## Caenorhabditis elegans C36A4.4, Probable UDP-N-acetylglucosamine pyrophosphorylase

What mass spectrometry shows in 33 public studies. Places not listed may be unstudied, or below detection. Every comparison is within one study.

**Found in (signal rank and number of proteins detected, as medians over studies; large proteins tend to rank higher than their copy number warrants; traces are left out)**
- embryo: rank 130 of 1900 (1 study)
- whole worm: rank 340 of 1400 (1 study)
- whole organism: rank 680 of 4100 (6 studies, 430 to 1200)
- dauer larva: rank 660 of 3100 (1 study)
- whole animal: rank 810 of 4700 (4 studies, 170 to 960)
- whole body: rank 850 of 4900 (10 studies, middle half 400 to 1100)
- gravid adult: rank 820 of 3400 (1 study)
- gonad: rank 750 of 2500 (1 study)
- young adult: rank 830 of 3000 (4 studies, 460 to 1200)
- intestine: rank 870 of 2100 (1 study)
- larva: rank 1200 of 3300 (1 study)
- adult worm: rank 1000 of 2100 (1 study)
- L4 larva: rank 1500 of 3800 (2 studies, 1200 to 1800)

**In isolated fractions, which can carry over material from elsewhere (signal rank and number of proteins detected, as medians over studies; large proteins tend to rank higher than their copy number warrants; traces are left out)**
- whole-animal lysate, insoluble fraction: rank 370 of 2700 (1 study)
- whole-animal lysate, soluble fraction: rank 530 of 4000 (1 study)
- whole animal, insoluble fraction: rank 860 of 3900 (1 study)

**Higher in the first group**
- added Sip1 vs no added chaperone [insoluble fraction of lysate from non-synchronized hsp-17 deletion Caenorhabditis elegans heated at 37 °C]: 1.6-fold (n=4)
- cisplatin (300 ug/ml, 6 h) vs untreated [1-day-old adult Caenorhabditis elegans wild-type worms]: 1.3-fold (n=4)
- cisplatin (300 ug/ml, 6 h) vs untreated, in sek-1 mutants [1-day-old adult Caenorhabditis elegans sek-1 mutant worms]: 1.4-fold (n=4)

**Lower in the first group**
- L3 larvae (exiting dauer) vs dauer larvae [whole daf-2(e1370) mutant Caenorhabditis elegans larvae]: 4.1-fold (n=3)
- daf-2(e1370) vs wild type, both at day 15 of adulthood [whole adult C. elegans worms]: 1.6-fold (n=4)
- tif-1A RNAi vs control RNAi at adult day 12 [whole adult Caenorhabditis elegans worms fed E. coli HT115]: 1.5-fold (n=5)

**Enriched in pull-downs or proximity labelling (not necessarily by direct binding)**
- anti-Lys48-linked polyubiquitin IP vs anti-FLAG control IP [immunoprecipitates from wild-type Caenorhabditis elegans at day 5 of adulthood]: quantified only in K48 polyUb IP (n=3)

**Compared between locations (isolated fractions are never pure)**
- gonad vs intestine, tissue pooled from five worms [Caenorhabditis elegans]: 2.8-fold higher (n=4)